CHLRE_06g262900v5, Phosphofructokinase domain-containing protein, Chlamydomonas reinhardtii

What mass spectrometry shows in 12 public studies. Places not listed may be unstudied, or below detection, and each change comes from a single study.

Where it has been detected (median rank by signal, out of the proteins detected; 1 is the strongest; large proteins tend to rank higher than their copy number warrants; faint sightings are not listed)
cultured cells | rank 1300 of 2700 (10 studies, middle half 1000 to 1600)

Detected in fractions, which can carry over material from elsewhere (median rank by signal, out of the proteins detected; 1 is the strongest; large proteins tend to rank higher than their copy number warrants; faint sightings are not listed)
cultured cells, nucleus | rank 12 of 460 (1 study)

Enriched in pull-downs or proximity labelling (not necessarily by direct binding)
uL5c-HA pull-down vs untagged control, both after 180 min at 40 °C [anti-HA pull-downs of plastid ribosomes (uL5c-HA) from Chlamydomonas reinhardtii CC-1690 cells vs anti-HA pull-downs from Chlamydomonas reinhardtii CC-1690 cells without HA-tagged protein]: quantified only in L5-HA 180 min heat (n=3)